THG1L – tRNA(His) guanylyltransferase, Gallus gallus [A0A8V0YWL0]

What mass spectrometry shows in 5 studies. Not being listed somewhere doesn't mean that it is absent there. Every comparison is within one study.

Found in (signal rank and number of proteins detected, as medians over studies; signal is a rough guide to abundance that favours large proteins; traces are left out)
midbrain	no. 2300 of 5800 (1 study)
liver	no. 2500 of 5300 (1 study)
DT40 cells	no. 2800 of 5100 (2 studies, 2700 to 3000)
brain	no. 3600 of 6300 (1 study)